== SPCC1795.05c (Uridylate kinase) in Schizosaccharomyces pombe [O59771] ==

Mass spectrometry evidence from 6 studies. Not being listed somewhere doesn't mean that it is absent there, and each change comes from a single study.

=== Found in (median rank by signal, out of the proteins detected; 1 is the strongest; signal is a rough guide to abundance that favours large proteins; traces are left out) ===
- cultured cells; rank 720 of 1800 (4 studies, 440 to 830)

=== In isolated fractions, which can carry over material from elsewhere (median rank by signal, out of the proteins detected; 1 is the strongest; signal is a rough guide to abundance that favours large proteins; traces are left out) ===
- cultured cells, culture medium; rank 640 of 2800 (1 study)

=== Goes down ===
- phosphate-free medium for 8 h vs before starvation — Schizosaccharomyces pombe whole-cell lysates — 1.3-fold
- phosphate-free medium for 12 h vs before starvation — Schizosaccharomyces pombe whole-cell lysates — 1.4-fold
- phosphate-free medium for 24 h vs before starvation — Schizosaccharomyces pombe whole-cell lysates — 1.5-fold